Xenopus laevis XELAEV_18028950mg Superoxide dismutase

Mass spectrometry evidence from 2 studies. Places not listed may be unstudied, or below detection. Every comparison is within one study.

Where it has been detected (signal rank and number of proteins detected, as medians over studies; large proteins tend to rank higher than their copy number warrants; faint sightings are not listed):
* oocytes  rank 240 of 5100 (1 study)
* D11 blastomere  rank 270 of 430 (1 study)

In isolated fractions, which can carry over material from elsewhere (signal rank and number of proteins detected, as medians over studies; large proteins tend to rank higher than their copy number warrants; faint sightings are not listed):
* D11 blastomere, aspirated subcellular portion  rank 250 of 1200 (1 study)